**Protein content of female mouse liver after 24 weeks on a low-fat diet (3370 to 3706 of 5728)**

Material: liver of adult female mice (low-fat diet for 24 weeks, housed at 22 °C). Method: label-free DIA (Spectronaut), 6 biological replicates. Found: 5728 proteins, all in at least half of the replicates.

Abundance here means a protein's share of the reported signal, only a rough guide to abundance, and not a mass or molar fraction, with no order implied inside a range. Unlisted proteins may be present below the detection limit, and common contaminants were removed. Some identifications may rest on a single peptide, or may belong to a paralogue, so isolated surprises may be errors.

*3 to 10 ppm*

| gene | accession | name |
| --- | --- | --- |
| Abca1 | P41233 | Phospholipid-transporting ATPase ABCA1 |
| Abcf2 | Q99LE6 | ATP-binding cassette sub-family F member 2 |
| Abcg5 | Q99PE8 | ATP-binding cassette sub-family G member 5 |
| Abhd15 | Q5F2F2 | Protein ABHD15 |
| Abhd4 | Q8VD66 | (Lyso)-N-acylphosphatidylethanolamine lipase |
| Abhd5 | Q9DBL9 | 1-acylglycerol-3-phosphate O-acyltransferase ABHD5 |
| Abi1 | Q8CBW3 | Abl interactor 1 |
| Ablim1 | Q8K4G5 | Actin-binding LIM protein 1 |
| Acox3 | Q9EPL9 | Peroxisomal acyl-coenzyme A oxidase 3 |
| Acsl4 | Q9QUJ7 | Long-chain-fatty-acid--CoA ligase 4 |
| Adam10 | O35598 | Disintegrin and metalloproteinase domain-containing protein 10 |
| Afg1l | Q3V384 | AFG1-like ATPase |
| Afm | O89020 | Afamin |
| Ago2 | Q8CJG0 | Protein argonaute-2 |
| Agrn | A2ASQ1 | Agrin |
| Ahcyl1 | Q80SW1 | S-adenosylhomocysteine hydrolase-like protein 1 |
| Akt1s1 | Q9D1F4 | Proline-rich AKT1 substrate 1 |
| Akt2 | Q60823 | RAC-beta serine/threonine-protein kinase |
| Alkbh3 | Q8K1E6 | Alpha-ketoglutarate-dependent dioxygenase alkB homolog 3 |
| Arfgef1 | G3X9K3 | Brefeldin A-inhibited guanine nucleotide-exchange protein 1 |
| Arfgef2 | A2A5R2 | Brefeldin A-inhibited guanine nucleotide-exchange protein 2 |
| Arhgef12 | Q8R4H2 | Rho guanine nucleotide exchange factor 12 |
| Armc6 | Q8BNU0 | Armadillo repeat-containing protein 6 |
| Aspa | Q8R3P0 | Aspartoacylase |
| Atp2b1 | G5E829 | Plasma membrane calcium-transporting ATPase 1 |
| Atp6v0a1 | Q9Z1G4 | V-type proton ATPase 116 kDa subunit a 1 |
| Atp6v1d | P57746 | V-type proton ATPase subunit D |
| Atp6v1f | Q9D1K2 | V-type proton ATPase subunit F |
| Atrx | Q61687 | Transcriptional regulator ATRX |
| Atxn10 | P28658 | Ataxin-10 |
| Bag1 | Q60739 | BAG family molecular chaperone regulator 1 |
| Baz1b | Q9Z277 | Tyrosine-protein kinase BAZ1B |
| Bloc1s5 | Q8R015 | Biogenesis of lysosome-related organelles complex 1 subunit 5 |
| Bysl | O54825 | Bystin |
| Bzw2 | Q91VK1 | eIF5-mimic protein 1 |
| C1qa | P98086 | Complement C1q subcomponent subunit A |
| Cab39l | Q9DB16 | Calcium-binding protein 39-like |
| Cactin | Q9CS00 | Splicing factor Cactin |
| Cadm1 | Q8R5M8 | Cell adhesion molecule 1 |
| Camk2d | Q6PHZ2 | Calcium/calmodulin-dependent protein kinase type II subunit delta |
| Camk2g | Q923T9 | Calcium/calmodulin-dependent protein kinase type II subunit gamma |
| Carnmt1 | Q80UY1 | Carnosine N-methyltransferase |
| Cav1 | P49817 | Caveolin-1 |
| Cdc123 | Q8CII2 | Translation initiation factor eIF2 assembly protein |
| Cdc34 | Q8CFI2 | Ubiquitin-conjugating enzyme E2 R1 |
| Ceacam2 | Q925P2 | Cell adhesion molecule CEACAM2 |
| Chac2 | Q9CQG1 | Putative glutathione-specific gamma-glutamylcyclotransferase 2 |
| Cherp | Q8CGZ0 | Calcium homeostasis endoplasmic reticulum protein |
| Cmah | Q61419 | Cytidine monophosphate-N-acetylneuraminic acid hydroxylase |
| Cnn2 | Q08093 | Calponin-2 |
| Cnot1 | Q6ZQ08 | CCR4-NOT transcription complex subunit 1 |
| Cog5 | Q8C0L8 | Conserved oligomeric Golgi complex subunit 5 |
| Commd9 | Q8K2Q0 | COMM domain-containing protein 9 |
| Comtd1 | Q8BIG7 | Catechol O-methyltransferase domain-containing protein 1 |
| Creb1 | Q01147 | Cyclic AMP-responsive element-binding protein 1 |
| Csrp2 | P97314 | Cysteine and glycine-rich protein 2 |
| Ctps2 | P70303 | CTP synthase 2 |
| Cul5 | Q9D5V5 | Cullin-5 |
| D3Ertd751e | Q8BGN2 | UPF0462 protein C4orf33 homolog |
| Dctn5 | Q9QZB9 | Dynactin subunit 5 |
| Ddx17 | Q501J6 | Probable ATP-dependent RNA helicase DDX17 |
| Dhx58 | Q99J87 | ATP-dependent RNA helicase DHX58 |
| Diablo | Q9JIQ3 | Diablo IAP-binding mitochondrial protein |
| Dis3l2 | Q8CI75 | DIS3-like exonuclease 2 |
| Dmac2l | Q9CRA7 | ATP synthase subunit s, mitochondrial |
| Dmd | P11531 | Dystrophin |
| Dnajb1 | Q9QYJ3 | DnaJ homolog subfamily B member 1 |
| Dnajb12 | Q9QYI4 | DnaJ homolog subfamily B member 12 |
| Dnajc7 | Q9QYI3 | DnaJ homolog subfamily C member 7 |
| Dtd1 | Q9DD18 | D-aminoacyl-tRNA deacylase 1 |
| Dtymk | P97930 | Thymidylate kinase |
| Edc4 | Q3UJB9 | Enhancer of mRNA-decapping protein 4 |
| Eepd1 | Q3TGW2 | Endonuclease/exonuclease/phosphatase family domain-containing protein 1 |
| Egfr | Q01279 | Epidermal growth factor receptor |
| Eif2b1 | Q99LC8 | Translation initiation factor eIF2B subunit alpha |
| Eif2d | Q61211 | Eukaryotic translation initiation factor 2D |
| Eif4g3 | Q80XI3 | Eukaryotic translation initiation factor 4 gamma 3 |
| Elp2 | Q91WG4 | Elongator complex protein 2 |
| Eml3 | Q8VC03 | Echinoderm microtubule-associated protein-like 3 |
| Eny2 | Q9JIX0 | Transcription and mRNA export factor ENY2 |
| Epb41l2 | O70318 | Band 4.1-like protein 2 |
| Epg5 | Q80TA9 | Ectopic P granules protein 5 homolog |
| Eps15 | P42567 | Epidermal growth factor receptor substrate 15 |
| Erc1 | Q99MI1 | ELKS/Rab6-interacting/CAST family member 1 |
| Esrp2 | Q8K0G8 | Epithelial splicing regulatory protein 2 |
| Etfrf1 | Q91V16 | Electron transfer flavoprotein regulatory factor 1 |
| Exoc1 | Q8R3S6 | Exocyst complex component 1 |
| Exoc2 | Q9D4H1 | Exocyst complex component 2 |
| Exosc8 | Q9D753 | Exosome complex component RRP43 |
| Fabp7 | P51880 | Fatty acid-binding protein, brain |
| Faf1 | P54731 | FAS-associated factor 1 |
| Fam107b | Q3TGF2 | Protein FAM107B |
| Fam114a1 | Q9D281 | Protein Noxp20 |
| Fam50a | Q9WV03 | Protein FAM50A |
| Farp1 | F8VPU2 | FERM, ARHGEF and pleckstrin domain-containing protein 1 |
| Farp2 | Q91VS8 | FERM, ARHGEF and pleckstrin domain-containing protein 2 |
| Fbln5 | Q9WVH9 | Fibulin-5 |
| Fgl1 | Q71KU9 | Fibrinogen-like protein 1 |
| Fkbp9 | Q9Z247 | Peptidyl-prolyl cis-trans isomerase FKBP9 |
| Fn3k | Q9ER35 | Fructosamine-3-kinase |
| Fxr1 | Q61584 | RNA-binding protein FXR1 |
| Gak | Q99KY4 | Cyclin-G-associated kinase |
| Galnt2 | Q6PB93 | Polypeptide N-acetylgalactosaminyltransferase 2 |
| Gbp2 | Q9Z0E6 | Guanylate-binding protein 2 |
| Gjb2 | Q00977 | Gap junction beta-2 protein |
| Gna14 | P30677 | Guanine nucleotide-binding protein subunit alpha-14 |
| Gnl1 | P36916 | Guanine nucleotide-binding protein-like 1 |
| Golga2 | Q921M4 | Golgin subfamily A member 2 |
| Gosr2 | O35166 | Golgi SNAP receptor complex member 2 |
| Gpaa1 | Q9WTK3 | GPI-anchor transamidase component GPAA1 |
| Gpc4 | P51655 | Glypican-4 |
| Gpr182 | P43142 | G-protein coupled receptor 182 |
| Gprin3 | Q8BWS5 | G protein-regulated inducer of neurite outgrowth 3 |
| Grb14 | Q9JLM9 | Growth factor receptor-bound protein 14 |
| Gsdme | Q9Z2D3 | Gasdermin-E |
| Hax1 | O35387 | HCLS1-associated protein X-1 |
| Hectd3 | Q3U487 | E3 ubiquitin-protein ligase HECTD3 |
| Herpud1 | Q9JJK5 | Homocysteine-responsive endoplasmic reticulum-resident ubiquitin-like domain member 1 protein |
| Hint3 | Q9CPS6 | Adenosine 5'-monophosphoramidase HINT3 |
| Hspa1b | P17879 | Heat shock 70 kDa protein 1B |
| Ifih1 | Q8R5F7 | Interferon-induced helicase C domain-containing protein 1 |
| Ifit1 | Q64282 | Antiviral innate immune response effector IFIT1 |
| Ilf3 | Q9Z1X4 | Interleukin enhancer-binding factor 3 |
| Ipo9 | Q91YE6 | Importin-9 |
| Itsn1 | Q9Z0R4 | Intersectin-1 |
| Kank2 | Q8BX02 | KN motif and ankyrin repeat domain-containing protein 2 |
| Larp4b | Q6A0A2 | La-related protein 4B |
| Lgalsl | Q8VED9 | Galectin-related protein |
| Lias | Q99M04 | Lipoyl synthase, mitochondrial |
| Lpgat1 | Q91YX5 | Acyl-CoA:lysophosphatidylglycerol acyltransferase 1 |
| Lrrfip2 | Q91WK0 | Leucine-rich repeat flightless-interacting protein 2 |
| Lsm3 | P62311 | U6 snRNA-associated Sm-like protein LSm3 |
| Lyve1 | Q8BHC0 | Lymphatic vessel endothelial hyaluronic acid receptor 1 |
| Lyz2 | P08905 | Lysozyme C-2 |
| Lzic | Q8K3C3 | Protein LZIC |
| Map2k3 | O09110 | Dual specificity mitogen-activated protein kinase kinase 3 |
| Map2k4 | P47809 | Dual specificity mitogen-activated protein kinase kinase 4 |
| Map3k20 | Q9ESL4 | Mitogen-activated protein kinase kinase kinase 20 |
| Mboat7 | Q8CHK3 | Membrane-bound acylglycerophosphatidylinositol O-acyltransferase MBOAT7 |
| Mcm3ap | Q9WUU9 | Germinal-center associated nuclear protein |
| Mcrip2 | Q9CQB2 | MAPK regulated corepressor interacting protein 2 |
| Meak7 | Q8K0P3 | MTOR-associated protein MEAK7 |
| Mfn1 | Q811U4 | Mitofusin-1 |
| Miga2 | Q8BK03 | Mitoguardin 2 |
| Mob4 | Q6PEB6 | MOB-like protein phocein |
| Mon2 | Q80TL7 | Protein MON2 homolog |
| Mpdz | Q8VBX6 | Multiple PDZ domain protein |
| Mpv17l2 | Q8VIK2 | Mpv17-like protein 2 |
| Mrpl40 | Q9Z2Q5 | Large ribosomal subunit protein mL40 |
| Mrpl41 | Q9CQN7 | Large ribosomal subunit protein mL41 |
| Mrpl50 | Q8VDT9 | Large ribosomal subunit protein mL50 |
| Mrpl53 | Q9D1H8 | Large ribosomal subunit protein mL53 |
| Mrpl54 | Q9CPW3 | Large ribosomal subunit protein mL54 |
| Mrps17 | Q9CQE3 | Small ribosomal subunit protein uS17m |
| Mrps9 | Q9D7N3 | Small ribosomal subunit protein uS9m |
| Mrto4 | Q9D0I8 | mRNA turnover protein 4 homolog |
| Msmo1 | Q9CRA4 | Methylsterol monooxygenase 1 |
| Msrb2 | Q78J03 | Methionine-R-sulfoxide reductase B2, mitochondrial |
| Mtpap | Q9D0D3 | Poly(A) RNA polymerase, mitochondrial |
| Myo1e | E9Q634 | Unconventional myosin-Ie |
| N4bp2l1 | Q3V2Q8 | NEDD4-binding protein 2-like 1 |
| Naa25 | Q8BWZ3 | N-alpha-acetyltransferase 25, NatB auxiliary subunit |
| Naa80 | Q9R123 | N-alpha-acetyltransferase 80 |
| Naaa | Q9D7V9 | N-acylethanolamine-hydrolyzing acid amidase |
| Nadk | P58058 | NAD kinase |
| Ncbp1 | Q3UYV9 | Nuclear cap-binding protein subunit 1 |
| Ncbp2 | Q9CQ49 | Nuclear cap-binding protein subunit 2 |
| Nfatc1 | O88942 | Nuclear factor of activated T-cells, cytoplasmic 1 |
| Nfic | P70255 | Nuclear factor 1 C-type |
| Nfkbib | Q60778 | NF-kappa-B inhibitor beta |
| Ngef | Q8CHT1 | Ephexin-1 |
| Nhsl3 | A2A7S8 | NHS-like protein 3 |
| Ninj1 | O70131 | Ninjurin-1 |
| Nmnat1 | Q9EPA7 | Nicotinamide/nicotinic acid mononucleotide adenylyltransferase 1 |
| Nmrk1 | Q91W63 | Nicotinamide riboside kinase 1 |
| Nnmt | O55239 | Nicotinamide N-methyltransferase |
| Nptn | P97300 | Neuroplastin |
| Ntpcr | Q9CQA9 | Cancer-related nucleoside-triphosphatase homolog |
| Nudt14 | Q9D142 | Uridine diphosphate glucose pyrophosphatase NUDT14 |
| Nudt8 | Q9CR24 | Mitochondrial coenzyme A diphosphatase NUDT8 |
| Nudt9 | Q8BVU5 | ADP-ribose pyrophosphatase, mitochondrial |
| Numa1 | E9Q7G0 | Nuclear mitotic apparatus protein 1 |
| Nup155 | Q99P88 | Nuclear pore complex protein Nup155 |
| Nup88 | Q8CEC0 | Nuclear pore complex protein Nup88 |
| Os9 | Q8K2C7 | Protein OS-9 |
| Osbpl11 | Q8CI95 | Oxysterol-binding protein-related protein 11 |
| Otud6b | Q8K2H2 | Deubiquitinase OTUD6B |
| P01636 | P01636 | Ig kappa chain V-V region MOPC 149 |
| Parvb | Q9ES46 | Beta-parvin |
| Pcolce | Q61398 | Procollagen C-endopeptidase enhancer 1 |
| Pdcd11 | Q6NS46 | Protein RRP5 homolog |
| Pelo | Q80X73 | Protein pelota homolog |
| Pfdn5 | Q9WU28 | Prefoldin subunit 5 |
| Pfdn6 | Q03958 | Prefoldin subunit 6 |
| Pgpep1 | Q9ESW8 | Pyroglutamyl-peptidase 1 |
| Phkg2 | Q9DB30 | Phosphorylase b kinase gamma catalytic chain, liver/testis isoform |
| Pigk | Q9CXY9 | GPI-anchor transamidase |
| Pik3ap1 | Q9EQ32 | Phosphoinositide 3-kinase adapter protein 1 |
| Pisd | Q8BSF4 | Phosphatidylserine decarboxylase proenzyme, mitochondrial |
| Plrg1 | Q922V4 | Pleiotropic regulator 1 |
| Pls1 | Q3V0K9 | Plastin-1 |
| Pltp | P55065 | Phospholipid transfer protein |
| Pnkd | Q69ZP3 | Probable thioesterase PNKD |
| Pnkp | Q9JLV6 | Bifunctional polynucleotide phosphatase/kinase |
| Polr2b | Q8CFI7 | DNA-directed RNA polymerase II subunit RPB2 |
| Ppih | Q9D868 | Peptidyl-prolyl cis-trans isomerase H |
| Ppip5k2 | Q6ZQB6 | Inositol hexakisphosphate and diphosphoinositol-pentakisphosphate kinase 2 |
| Ppm1g | Q61074 | Protein phosphatase 1G |
| Ppp1r12c | Q3UMT1 | Protein phosphatase 1 regulatory subunit 12C |
| Ppp1r3b | Q8C767 | Protein phosphatase 1 regulatory subunit 3B |
| Ppp2r5c | Q60996 | Serine/threonine-protein phosphatase 2A 56 kDa regulatory subunit gamma isoform |
| Ppp6r1 | Q7TSI3 | Serine/threonine-protein phosphatase 6 regulatory subunit 1 |
| Prcp | Q7TMR0 | Lysosomal Pro-X carboxypeptidase |
| Prkcd | P28867 | Protein kinase C delta type |
| Proc | P33587 | Vitamin K-dependent protein C |
| Prpf3 | Q922U1 | U4/U6 small nuclear ribonucleoprotein Prp3 |
| Prpf38b | Q80SY5 | Pre-mRNA-splicing factor 38B |
| Prps2 | Q9CS42 | Ribose-phosphate pyrophosphokinase 2 |
| Prrc2a | Q7TSC1 | Protein PRRC2A |
| Psmg1 | Q9JK23 | Proteasome assembly chaperone 1 |
| Psph | Q99LS3 | Phosphoserine phosphatase |
| Pstpip2 | Q99M15 | Proline-serine-threonine phosphatase-interacting protein 2 |
| Ptcd2 | Q8R3K3 | Pentatricopeptide repeat-containing protein 2, mitochondrial |
| Pten | O08586 | Phosphatidylinositol 3,4,5-trisphosphate 3-phosphatase and dual-specificity protein phosphatase PTEN |
| Ptk2b | Q9QVP9 | Protein-tyrosine kinase 2-beta |
| Ptpn1 | P35821 | Tyrosine-protein phosphatase non-receptor type 1 |
| Puf60 | Q3UEB3 | Poly(U)-binding-splicing factor PUF60 |
| Pxn | Q8VI36 | Paxillin |
| Q8C4P0 | Q8C4P0 | Uncharacterized protein KIAA1958 homolog |
| Rab13 | Q9DD03 | Ras-related protein Rab-13 |
| Rab35 | Q6PHN9 | Ras-related protein Rab-35 |
| Rab3gap1 | Q80UJ7 | Rab3 GTPase-activating protein catalytic subunit |
| Rab8b | P61028 | Ras-related protein Rab-8B |
| Rabggtb | P53612 | Geranylgeranyl transferase type-2 subunit beta |
| Rai14 | Q9EP71 | Ankycorbin |
| Ralbp1 | Q62172 | RalA-binding protein 1 |
| Ranbp10 | Q6VN19 | Ran-binding protein 10 |
| Ranbp3 | Q9CT10 | Ran-binding protein 3 |
| Rangap1 | P46061 | Ran GTPase-activating protein 1 |
| Rarres2 | Q9DD06 | Retinoic acid receptor responder protein 2 |
| Rasip1 | Q3U0S6 | Ras-interacting protein 1 |
| Raver1 | Q9CW46 | Ribonucleoprotein PTB-binding 1 |
| Rbm12 | Q8R4X3 | RNA-binding protein 12 |
| Rcn3 | Q8BH97 | Reticulocalbin-3 |
| Reep3 | Q99KK1 | Receptor expression-enhancing protein 3 |
| Retreg3 | Q9CQV4 | Reticulophagy regulator 3 |
| Rhot2 | Q8JZN7 | Mitochondrial Rho GTPase 2 |
| Rimoc1 | Q8BR90 | RAB7A-interacting MON1-CCZ1 complex subunit 1 |
| Ripk1 | Q60855 | Receptor-interacting serine/threonine-protein kinase 1 |
| Rnf7 | Q9WTZ1 | RING-box protein 2 |
| Rnmt | Q9D0L8 | mRNA cap guanine-N(7) methyltransferase |
| Rpa2 | Q62193 | Replication protein A 32 kDa subunit |
| Rpp25l | Q99JH1 | Ribonuclease P protein subunit p25-like protein |
| S100a1 | P56565 | Protein S100-A1 |
| S100a4 | P07091 | Protein S100-A4 |
| Sae1 | Q9R1T2 | SUMO-activating enzyme subunit 1 |
| Sars2 | Q9JJL8 | Serine--tRNA ligase, mitochondrial |
| Sart3 | Q9JLI8 | Spliceosome associated factor 3, U4/U6 recycling protein |
| Scrib | Q80U72 | Protein scribble homolog |
| Sdc1 | P18828 | Syndecan-1 |
| Sdr42e1 | Q9D665 | Short-chain dehydrogenase/reductase family 42E member 1 |
| Serpind1 | P49182 | Heparin cofactor 2 |
| Slc2a9 | Q3T9X0 | Solute carrier family 2, facilitated glucose transporter member 9 |
| Sltm | Q8CH25 | SAFB-like transcription modulator |
| Smarca2 | Q6DIC0 | SWI/SNF-related matrix-associated actin-dependent regulator of chromatin subfamily A member 2 |
| Smc1a | Q9CU62 | Structural maintenance of chromosomes protein 1A |
| Snrnp40 | Q6PE01 | U5 small nuclear ribonucleoprotein 40 kDa protein |
| Snta1 | Q61234 | Alpha-1-syntrophin |
| Snx27 | Q3UHD6 | Sorting nexin-27 |
| Snx4 | Q91YJ2 | Sorting nexin-4 |
| Sp100 | O35892 | Nuclear autoantigen Sp-100 |
| Spart | Q8R1X6 | Spartin |
| Spryd7 | Q3TFQ1 | SPRY domain-containing protein 7 |
| Spta1 | P08032 | Spectrin alpha chain, erythrocytic 1 |
| Sptlc1 | O35704 | Serine palmitoyltransferase 1 |
| Sra1 | Q80VJ2 | Steroid receptor RNA activator 1 |
| Srp19 | Q9D7A6 | Signal recognition particle 19 kDa protein |
| Srpk2 | O54781 | SRSF protein kinase 2 |
| Srsf9 | Q9D0B0 | Serine/arginine-rich splicing factor 9 |
| Ssu72 | Q9CY97 | RNA polymerase II subunit A C-terminal domain phosphatase SSU72 |
| Stam | P70297 | Signal transducing adapter molecule 1 |
| Stat2 | Q9WVL2 | Signal transducer and activator of transcription 2 |
| Stat6 | P52633 | Signal transducer and transcription activator 6 |
| Stim2 | P83093 | Stromal interaction molecule 2 |
| Strbp | Q91WM1 | Spermatid perinuclear RNA-binding protein |
| Strn | O55106 | Striatin |
| Stx5 | Q8K1E0 | Syntaxin-5 |
| Stx7 | O70439 | Syntaxin-7 |
| Tapt1 | Q4VBD2 | Transmembrane anterior posterior transformation protein 1 |
| Tax1bp3 | Q9DBG9 | Tax1-binding protein 3 |
| Tbc1d15 | Q9CXF4 | TBC1 domain family member 15 |
| Tbc1d5 | Q80XQ2 | TBC1 domain family member 5 |
| Tbcc | Q8VCN9 | Tubulin-specific chaperone C |
| Tcea3 | P23881 | Transcription elongation factor A protein 3 |
| Tcerg1 | Q8CGF7 | Transcription elongation regulator 1 |
| Tfrc | Q62351 | Transferrin receptor protein 1 |
| Tgfbi | P82198 | Transforming growth factor-beta-induced protein ig-h3 |
| Tk2 | Q9R088 | Thymidine kinase 2, mitochondrial |
| Tle1/Tle4 | Q62440 | Transducin-like enhancer protein 1 |
| Tm9sf1 | Q9DBU0 | Transmembrane 9 superfamily member 1 |
| Tmem115 | Q9WUH1 | Transmembrane protein 115 |
| Tmem126b | Q9D1R1 | Complex I assembly factor TMEM126B, mitochondrial |
| Tmem160 | Q9D938 | Transmembrane protein 160 |
| Tmem53 | Q9D0Z3 | Transmembrane protein 53 |
| Tmx4 | Q8C0L0 | Thioredoxin-related transmembrane protein 4 |
| Tp53rkb | Q99PW4 | EKC/KEOPS complex subunit Tp53rkb |
| Tpm2 | P58774 | Tropomyosin beta chain |
| Tra2a | Q6PFR5 | Transformer-2 protein homolog alpha |
| Tradd | Q3U0V2 | Tumor necrosis factor receptor type 1-associated DEATH domain protein |
| Trappc1 | Q5NCF2 | Trafficking protein particle complex subunit 1 |
| Trappc12 | Q8K2L8 | Trafficking protein particle complex subunit 12 |
| Trappc6b | Q9D289 | Trafficking protein particle complex subunit 6B |
| Trex1 | Q91XB0 | Three-prime repair exonuclease 1 |
| Txndc15 | Q6P6J9 | Thioredoxin domain-containing protein 15 |
| Use1 | Q9CQ56 | Vesicle transport protein USE1 |
| Usp15 | Q8R5H1 | Ubiquitin carboxyl-terminal hydrolase 15 |
| Usp24 | B1AY13 | Ubiquitin carboxyl-terminal hydrolase 24 |
| Vbp1 | P61759 | Prefoldin subunit 3 |
| Vps13a | Q5H8C4 | Intermembrane lipid transfer protein VPS13A |
| Vps35l | Q8BWQ6 | VPS35 endosomal protein-sorting factor-like |
| Vps36 | Q91XD6 | Vacuolar protein-sorting-associated protein 36 |
| Vps45 | P97390 | Vacuolar protein sorting-associated protein 45 |
| Washc3 | Q9CR27 | WASH complex subunit 3 |
| Wdr11 | Q8K1X1 | WD repeat-containing protein 11 |
| Wdr13 | Q91V09 | WD repeat-containing protein 13 |
| Wdr77 | Q99J09 | Methylosome protein WDR77 |
| Wdr81 | Q5ND34 | WD repeat-containing protein 81 |
| Wrnip1 | Q91XU0 | ATPase WRNIP1 |
| Xab2 | Q9DCD2 | Pre-mRNA-splicing factor SYF1 |
| Xrcc5 | P27641 | X-ray repair cross-complementing protein 5 |
| Xrn2 | Q9DBR1 | 5'-3' exoribonuclease 2 |
| Ylpm1 | Q9R0I7 | YLP motif-containing protein 1 |
| Zfand2b | Q91X58 | AN1-type zinc finger protein 2B |
| Zfand6 | Q9DCH6 | AN1-type zinc finger protein 6 |
| Zfyve1 | Q810J8 | Zinc finger FYVE domain-containing protein 1 |
| Znf326 | O88291 | DBIRD complex subunit ZNF326 |
| Zranb2 | Q9R020 | Zinc finger Ran-binding domain-containing protein 2 |